## Toxoplasma gondii TGGT1_244560 Putative heat shock protein 90

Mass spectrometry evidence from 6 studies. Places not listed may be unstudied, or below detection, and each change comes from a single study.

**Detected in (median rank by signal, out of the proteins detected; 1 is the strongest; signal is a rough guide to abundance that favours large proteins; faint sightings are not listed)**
tachyzoites — rank 9 of 4400 (3 studies, 3 to 13)
cultured cells — rank 20 of 2600 (1 study)

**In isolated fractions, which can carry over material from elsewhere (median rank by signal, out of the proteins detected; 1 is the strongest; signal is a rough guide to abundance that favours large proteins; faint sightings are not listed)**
tachyzoites, vesicle-depleted supernatant — rank 32 of 510 (1 study)
tachyzoites, secreted proteins — rank 52 of 610 (1 study)
tachyzoites, cytoskeleton — rank 100 of 980 (1 study)